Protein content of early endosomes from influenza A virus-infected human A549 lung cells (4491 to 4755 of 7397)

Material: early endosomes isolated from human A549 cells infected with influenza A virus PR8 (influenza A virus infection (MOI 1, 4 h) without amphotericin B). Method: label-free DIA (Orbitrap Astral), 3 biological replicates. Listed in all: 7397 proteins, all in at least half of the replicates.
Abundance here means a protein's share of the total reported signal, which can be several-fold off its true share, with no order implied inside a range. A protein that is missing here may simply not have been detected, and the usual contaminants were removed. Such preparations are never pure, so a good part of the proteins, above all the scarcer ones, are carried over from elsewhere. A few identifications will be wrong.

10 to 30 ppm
gene_name,description,known_location
ABCB1,ATP-dependent translocase ABCB1,cell membrane and apical cell membrane
ADA,Adenosine deaminase,cell membrane and cell junction
ADGRE2,Adhesion G protein-coupled receptor E2,cell membrane and cell projection
ADGRG2,Adhesion G-protein coupled receptor G2,apical cell membrane
ALDH16A1,Aldehyde dehydrogenase family 16 member A1,
ALDH1A3,Retinaldehyde dehydrogenase 3,cytoplasm
ALG14,UDP-N-acetylglucosamine transferase subunit ALG14,endoplasmic reticulum
ALKBH5,RNA demethylase ALKBH5,nucleus
ANXA8L1,Annexin A8-like protein 1,
APOL1,Apolipoprotein L1,secreted
AREL1,Apoptosis-resistant E3 ubiquitin protein ligase 1,
ARFGEF3,Brefeldin A-inhibited guanine nucleotide-exchange protein 3,cytoplasm and cytoplasmic vesicle
ARHGEF18,Rho guanine nucleotide exchange factor 18,cytoplasm and cytoskeleton
ARL2BP,ADP-ribosylation factor-like protein 2-binding protein,cytoplasm and mitochondrion
ARL5A,ADP-ribosylation factor-like protein 5A,
ASAP1,"Arf-GAP with SH3 domain, ANK repeat and PH domain-containing protein 1",cytoplasm and membrane
ASPSCR1,Tether containing UBX domain for GLUT4,endomembrane system and endoplasmic reticulum
AXIN2,Axin-2,cytoplasm
B4DS67,cDNA FLJ59967,
B4GALNT4,N-acetyl-beta-glucosaminyl-glycoprotein 4-beta-N-acetylgalactosaminyltransferase 1,Golgi
B4GALT6,"Beta-1,4-galactosyltransferase 6",Golgi
BET1,BET1 homolog,endoplasmic reticulum and Golgi
BLOC1S5,Biogenesis of lysosome-related organelles complex 1 subunit 5,
BLTP3B,Bridge-like lipid transfer protein family member 3B,cytoplasm and cytosol
BMP1,Bone morphogenetic protein 1,Golgi and secreted
BOLA2,BolA-like protein 2,cytoplasm and nucleus
BPGM,Bisphosphoglycerate mutase,
C1orf115,Required for drug-induced death protein 1,membrane
C1RL,Complement C1r subcomponent-like protein,secreted
CA2,Carbonic anhydrase 2,cytoplasm and cell membrane
CALB2,Calretinin,synapse and cell projection
CAMK1D,Calcium/calmodulin-dependent protein kinase type 1D,cytoplasm and nucleus
CAMSAP3,Calmodulin-regulated spectrin-associated protein 3,cytoplasm and cytoskeleton
CBLB,E3 ubiquitin-protein ligase CBL-B,cytoplasm
CDC16,Cell division cycle protein 16 homolog,cytoplasm and cytoskeleton
CEBPZ,CCAAT/enhancer-binding protein zeta,nucleus
CEP250,Centrosome-associated protein CEP250,cytoplasm and perinuclear region
CEP44,Centrosomal protein of 44 kDa,cytoplasm and cytoskeleton
CHD4,Chromodomain-helicase-DNA-binding protein 4,nucleus and cytoplasm
CHMP4C,Charged multivesicular body protein 4c,cytoplasm and cytosol
CIAO1,Probable cytosolic iron-sulfur protein assembly protein CIAO1,cytoplasm
CKM,Creatine kinase M-type,cytoplasm
CLP1,Polyribonucleotide 5'-hydroxyl-kinase Clp1,nucleus
CMBL,Carboxymethylenebutenolidase homolog,cytoplasm and cytosol
COG3,Conserved oligomeric Golgi complex subunit 3,Golgi
COG6,Conserved oligomeric Golgi complex subunit 6,Golgi
COG7,Conserved oligomeric Golgi complex subunit 7,Golgi
COL5A1,Collagen alpha-1(V) chain,secreted and extracellular space
COL6A2,Collagen alpha-2(VI) chain,secreted and extracellular space
CPOX,"Oxygen-dependent coproporphyrinogen-III oxidase, mitochondrial",mitochondrion
CST6,Cystatin-M,secreted
CWF19L1,CWF19-like protein 1,
DCAF13,DDB1- and CUL4-associated factor 13,nucleus and nucleolus
DCLK1,Serine/threonine-protein kinase DCLK1,
DCP1A,mRNA-decapping enzyme 1A,cytoplasm and p-body
DDHD2,Triacylglycerol hydrolase DDHD2,cytoplasm and cytosol
DDX20,Probable ATP-dependent RNA helicase DDX20,cytoplasm and nucleus
DDX55,ATP-dependent RNA helicase DDX55,nucleus and nucleoplasm
DGCR2,Integral membrane protein DGCR2/IDD,membrane
DHRS9,Dehydrogenase/reductase SDR family member 9,microsome membrane and endoplasmic reticulum
DHX16,Pre-mRNA-splicing factor ATP-dependent RNA helicase DHX16,nucleus and nucleoplasm
DIS3L2,DIS3-like exonuclease 2,cytoplasm and p-body
DLAT,"Dihydrolipoyllysine-residue acetyltransferase component of pyruvate dehydrogenase complex, mitochondrial",mitochondrion
DNAI4,Dynein axonemal intermediate chain 4,cytoplasm and cytoskeleton
DOCK11,Dedicator of cytokinesis protein 11,
DPYSL4,Dihydropyrimidinase-related protein 4,cytoplasm
EDC3,Enhancer of mRNA-decapping protein 3,cytoplasm and p-body
ELP2,Elongator complex protein 2,cytoplasm and nucleus
ENY2,Transcription and mRNA export factor ENY2,nucleus and nucleoplasm
FADS3,Fatty acid desaturase 3,endoplasmic reticulum
FAF1,FAS-associated factor 1,nucleus
FAM89B,Leucine repeat adapter protein 25,cytoplasm and cell projection
FMC1,Protein FMC1 homolog,mitochondrion
FMR1,Fragile X messenger ribonucleoprotein 1,cytoplasm and cytoplasmic ribonucleoprotein granule
FNBP1,Formin-binding protein 1,cytoplasm and cytoskeleton
FRMD5,FERM domain-containing protein 5,membrane and cell junction
FTSJ3,pre-rRNA 2'-O-ribose RNA methyltransferase FTSJ3,nucleus and nucleolus
FZD7,Frizzled-7,cell membrane and endosome membrane
GATAD2A,Transcriptional repressor p66-alpha,nucleus and chromosome
GGT5,Glutathione hydrolase 5 proenzyme,membrane
GK5,Glycerol kinase 5,cytoplasm
GMEB2,Glucocorticoid modulatory element-binding protein 2,nucleus and cytoplasm
GMFB,Glia maturation factor beta,
GRPEL1,"GrpE protein homolog 1, mitochondrial",mitochondrion
GRTP1,Growth hormone-regulated TBC protein 1,
HEATR6,HEAT repeat-containing protein 6,
HELZ,Probable helicase with zinc finger domain,nucleus
HMGN2,Non-histone chromosomal protein HMG-17,nucleus and cytoplasm
HNRNPLL,Heterogeneous nuclear ribonucleoprotein L-like,
HSDL1,Inactive hydroxysteroid dehydrogenase-like protein 1,mitochondrion
HTATSF1,17S U2 SnRNP complex component HTATSF1,nucleus and chromosome
IFT74,Intraflagellar transport protein 74 homolog,cell projection and cilium
IFT81,Intraflagellar transport protein 81 homolog,cell projection and cilium
IKBKB,Inhibitor of nuclear factor kappa-B kinase subunit beta,cytoplasm and nucleus
IL1R1,Interleukin-1 receptor type 1,membrane and cell membrane
INPP4B,Inositol polyphosphate 4-phosphatase type II,
INPP5F,Phosphatidylinositide phosphatase SAC2,membrane and clathrin-coated pit
IRS1,Insulin receptor substrate 1,cytoplasm and nucleus
IWS1,Protein IWS1 homolog,nucleus
JPT1,Jupiter microtubule associated homolog 1,nucleus and cytoplasm
KCNJ2,Inward rectifier potassium channel 2,cell membrane and sarcolemma
KIF13A,Kinesin-like protein KIF13A,cytoplasm and cytoskeleton
KIRREL2,Kin of IRRE-like protein 2,cell membrane
KYAT3,Kynurenine--oxoglutarate transaminase 3,
LARP7,La-related protein 7,nucleus and nucleoplasm
LGALSL,Galectin-related protein,
LRCH3,DISP complex protein LRCH3,cytoplasm
LRIG1,Leucine-rich repeats and immunoglobulin-like domains protein 1,cell membrane
LRP3,Low-density lipoprotein receptor-related protein 3,membrane and coated pit
LRRC40,Leucine-rich repeat-containing protein 40,
LRSAM1,E3 ubiquitin-protein ligase LRSAM1,cytoplasm
LSM14A,Protein LSM14 homolog A,cytoplasm and p-body
LUC7L,Putative RNA-binding protein Luc7-like 1,
LYAR,Cell growth-regulating nucleolar protein,nucleus and nucleolus
MAGI3,"Membrane-associated guanylate kinase, WW and PDZ domain-containing protein 3",cell membrane and cell junction
MCAT,"Malonyl-CoA-acyl carrier protein transacylase, mitochondrial",mitochondrion
MFN2,Mitofusin-2,mitochondrion
MKLN1,Muskelin,cytoplasm and cytosol
MORC2,ATPase MORC2,nucleus and cytoplasm
MORC4,MORC family CW-type zinc finger protein 4,nucleus
MOXD1,DBH-like monooxygenase protein 1,endoplasmic reticulum
MRPL20,Large ribosomal subunit protein bL20m,mitochondrion
MRPL39,Large ribosomal subunit protein mL39,mitochondrion
MRPL47,Large ribosomal subunit protein uL29m,mitochondrion
MRPL49,Large ribosomal subunit protein mL49,mitochondrion
MRPL9,Large ribosomal subunit protein bL9m,mitochondrion
MRTO4,mRNA turnover protein 4 homolog,nucleus and nucleolus
MSRB3,Methionine-R-sulfoxide reductase B3,endoplasmic reticulum and mitochondrion
MTFP1,Mitochondrial fission process protein 1,mitochondrion
MTMR1,Phosphatidylinositol-3-phosphate phosphatase MTMR1,cell membrane and cytoplasm
MYH6,Myosin-6,cytoplasm and myofibril
MYO5C,Unconventional myosin-Vc,
NAA25,"N-alpha-acetyltransferase 25, NatB auxiliary subunit",cytoplasm
NACC1,Nucleus accumbens-associated protein 1,nucleus and cytoplasm
NCK2,Cytoplasmic protein NCK2,cytoplasm and endoplasmic reticulum
NDUFA10,"NADH dehydrogenase [ubiquinone] 1 alpha subcomplex subunit 10, mitochondrial",mitochondrion
NDUFA5,NADH dehydrogenase [ubiquinone] 1 alpha subcomplex subunit 5,mitochondrion
NDUFAB1,"Acyl carrier protein, mitochondrial",mitochondrion
NDUFB4,NADH dehydrogenase [ubiquinone] 1 beta subcomplex subunit 4,mitochondrion
NELFE,Negative elongation factor E,nucleus and chromosome
NETO2,Neuropilin and tolloid-like protein 2,membrane
NFS1,Cysteine desulfurase,mitochondrion and cytoplasm
NIP7,60S ribosome subunit biogenesis protein NIP7 homolog,nucleus and nucleolus
NIPAL4,Magnesium transporter NIPA4,cell membrane
NIPSNAP2,Protein NipSnap homolog 2,mitochondrion
NIT1,Deaminated glutathione amidase,mitochondrion and cytoplasm
NKRF,NF-kappa-B-repressing factor,nucleus and nucleolus
NOP16,Nucleolar protein 16,nucleus and nucleolus
NSD3,Histone-lysine N-methyltransferase NSD3,nucleus and chromosome
NT5DC2,5'-nucleotidase domain-containing protein 2,cytoplasm
NUP107,Nuclear pore complex protein Nup107,nucleus and nuclear pore complex
NUP153,Nuclear pore complex protein Nup153,nucleus and nuclear pore complex
NUP37,Nucleoporin Nup37,chromosome and centromere
OTUD4,OTU domain-containing protein 4,cytoplasm and nucleus
P3H2,Prolyl 3-hydroxylase 2,endoplasmic reticulum and sarcoplasmic reticulum
PAG1,Phosphoprotein associated with glycosphingolipid-enriched microdomains 1,cell membrane
PAPOLG,Poly(A) polymerase gamma,nucleus
PCNT,Pericentrin,cytoplasm and cytoskeleton
PCSK7,Proprotein convertase subtilisin/kexin type 7,Golgi
PDCD6,Programmed cell death protein 6,endoplasmic reticulum and cytoplasmic vesicle
PDGFRL,Platelet-derived growth factor receptor-like protein,secreted
PDHB,"Pyruvate dehydrogenase E1 component subunit beta, mitochondrial",mitochondrion
PGM2L1,"Glucose 1,6-bisphosphate synthase",cytoplasm and cytosol
PGP,Glycerol-3-phosphate phosphatase,
PHKA1,"Phosphorylase b kinase regulatory subunit alpha, skeletal muscle isoform",cell membrane
PLEKHF2,Pleckstrin homology domain-containing family F member 2,early endosome membrane and endoplasmic reticulum
PLPP5,Phospholipid phosphatase 5,cell membrane
POLDIP2,Polymerase delta-interacting protein 2,mitochondrion and nucleus
POMK,Protein O-mannose kinase,endoplasmic reticulum
POP1,Ribonucleases P/MRP protein subunit POP1,nucleus and nucleolus
PPIL4,Peptidyl-prolyl cis-trans isomerase-like 4,nucleus
PPP1R2,Protein phosphatase inhibitor 2,
PPP2R5A,Serine/threonine-protein phosphatase 2A 56 kDa regulatory subunit alpha isoform,cytoplasm and nucleus
PRKD3,Serine/threonine-protein kinase D3,cytoplasm and membrane
PROSER2,Proline and serine-rich protein 2,
PRPSAP1,Phosphoribosyl pyrophosphate synthase-associated protein 1,
PSMG3,Proteasome assembly chaperone 3,
PTPN21,Tyrosine-protein phosphatase non-receptor type 21,cytoplasm and cytoskeleton
PTPRU,Receptor-type tyrosine-protein phosphatase U,cell junction and cell membrane
PWP1,Periodic tryptophan protein 1 homolog,nucleus and nucleolus
PXN,Paxillin,cytoplasm and cytoskeleton
Q6ZN96,"cDNA FLJ16308 fis, clone PUAEN2006335",
Q96DP0,"cDNA FLJ31479 fis, clone NT2NE2001634, moderately similar to NADH-UBIQUINONE OXIDOREDUCTASE 9 KD SUBUNIT",
QNG1,Queuosine 5'-phosphate N-glycosylase/hydrolase,
RABGGTA,Geranylgeranyl transferase type-2 subunit alpha,
RBIS,Ribosomal biogenesis factor,nucleus and nucleolus
REXO2,"Oligoribonuclease, mitochondrial",mitochondrion and cytoplasm
RHPN1,Rhophilin-1,
RIDA,2-iminobutanoate/2-iminopropanoate deaminase,cytoplasm and nucleus
RIGI,Antiviral innate immune response receptor RIG-I,cytoplasm and cell projection
RNF114,E3 ubiquitin-protein ligase RNF114,cytoplasm and nucleus
RNF139,E3 ubiquitin-protein ligase RNF139,endoplasmic reticulum
RPIA,Ribose-5-phosphate isomerase,
RPL7L1,Ribosomal protein uL30-like,
RPRD1B,Regulation of nuclear pre-mRNA domain-containing protein 1B,nucleus
RPS19BP1,Active regulator of SIRT1,nucleus and nucleolus
SAFB2,Scaffold attachment factor B2,cytoplasm and nucleus
SARS2,"Serine--tRNA ligase, mitochondrial",mitochondrion
SAV1,Protein salvador homolog 1,nucleus and cytoplasm
SCGB2A1,Mammaglobin-B,secreted
SDSL,Serine dehydratase-like,
SELENON,Selenoprotein N,endoplasmic reticulum
SEMA6B,Semaphorin-6B,cell membrane
SERPINA3,Alpha-1-antichymotrypsin,secreted
SHARPIN,Sharpin,cytoplasm and cytosol
SLC22A4,Solute carrier family 22 member 4,apical cell membrane and basal cell membrane
SLC25A22,Mitochondrial glutamate carrier 1,mitochondrion
SLC29A2,Equilibrative nucleoside transporter 2,apical cell membrane and basolateral cell membrane
SLC35C2,Solute carrier family 35 member C2,Golgi and endoplasmic reticulum
SLC35F5,Solute carrier family 35 member F5,membrane
SLC4A1AP,Kanadaptin,nucleus and cytoplasm
SMARCE1,SWI/SNF-related matrix-associated actin-dependent regulator of chromatin subfamily E member 1,nucleus
SMCR8,Guanine nucleotide exchange protein SMCR8,cytoplasm and nucleus
SMG8,Nonsense-mediated mRNA decay factor SMG8,
SPAG5,Sperm-associated antigen 5,cytoplasm and cytoskeleton
SPG11,Spatacsin,cytoplasm and cytosol
SPRY3,Protein sprouty homolog 3,cytoplasm
SRPK1,SRSF protein kinase 1,cytoplasm and nucleus
SSH3,Protein phosphatase Slingshot homolog 3,cytoplasm and cytoskeleton
STS,Steryl-sulfatase,cytoplasmic vesicle and secretory vesicle
SUZ12,Polycomb protein SUZ12,nucleus
TBC1D4,TBC1 domain family member 4,cytoplasm
TBC1D9B,TBC1 domain family member 9B,membrane
TBL1XR1,F-box-like/WD repeat-containing protein TBL1XR1,nucleus
TECPR2,Tectonin beta-propeller repeat-containing protein 2,
TELO2,Telomere length regulation protein TEL2 homolog,cytoplasm and membrane
TFG,Protein TFG,endoplasmic reticulum
THADA,tRNA (32-2'-O)-methyltransferase regulator THADA,
THOC3,THO complex subunit 3,nucleus
THUMPD1,THUMP domain-containing protein 1,
TIMM10,Mitochondrial import inner membrane translocase subunit Tim10,mitochondrion
TMEM131,Transmembrane protein 131,membrane
TMEM185A,Transmembrane protein 185A,cell projection and dendrite
TNC,Tenascin,secreted and extracellular space
TNKS2,Poly [ADP-ribose] polymerase tankyrase-2,cytoplasm and Golgi
TNPO3,Transportin-3,nucleus and cytoplasm
TNXB,Tenascin-X,secreted and extracellular space
TRAPPC6A,Trafficking protein particle complex subunit 6A,Golgi and endoplasmic reticulum
TRIM21,E3 ubiquitin-protein ligase TRIM21,cytoplasm and cytoplasmic vesicle
TRIM26,Tripartite motif-containing protein 26,cytoplasm and nucleus
TSC2,Tuberin,lysosome and cytoplasm
TSEN34,tRNA-splicing endonuclease subunit Sen34,nucleus and nucleolus
TTF2,Transcription termination factor 2,cytoplasm and nucleus
TXNDC11,Thioredoxin domain-containing protein 11,endoplasmic reticulum
TXNDC9,Thioredoxin domain-containing protein 9,cytoplasm and nucleus
UBE2J2,Ubiquitin-conjugating enzyme E2 J2,endoplasmic reticulum
UBE2T,Ubiquitin-conjugating enzyme E2 T,nucleus
UBE2Z,Ubiquitin-conjugating enzyme E2 Z,cytoplasm and nucleus
UBE3A,Ubiquitin-protein ligase E3A,cytoplasm and nucleus
UBE4A,Ubiquitin conjugation factor E4 A,cytoplasm
UBQLN2,Ubiquilin-2,cytoplasm and nucleus
UBTD2,Ubiquitin domain-containing protein 2,cytoplasm
UBXN1,UBX domain-containing protein 1,cytoplasm
UCHL3,Ubiquitin carboxyl-terminal hydrolase isozyme L3,cytoplasm
UQCRC1,"Cytochrome b-c1 complex subunit 1, mitochondrial",mitochondrion
VPS28,Vacuolar protein sorting-associated protein 28 homolog,cell membrane and late endosome membrane
WASF1,Actin-binding protein WASF1,cytoplasm and cytoskeleton
ZC3H11A,Zinc finger CCCH domain-containing protein 11A,nucleus
ZC3H12C,Probable ribonuclease ZC3H12C,
ZC3H13,Zinc finger CCCH domain-containing protein 13,nucleus and nucleoplasm
ZC3H7B,Zinc finger CCCH domain-containing protein 7B,nucleus
ZDHHC12,Palmitoyltransferase ZDHHC12,Golgi and endoplasmic reticulum
ZFYVE26,Zinc finger FYVE domain-containing protein 26,cytoplasm and cytoskeleton
ZNF598,E3 ubiquitin-protein ligase ZNF598,cytoplasm and cytosol
ZNF638,Zinc finger protein 638,nucleus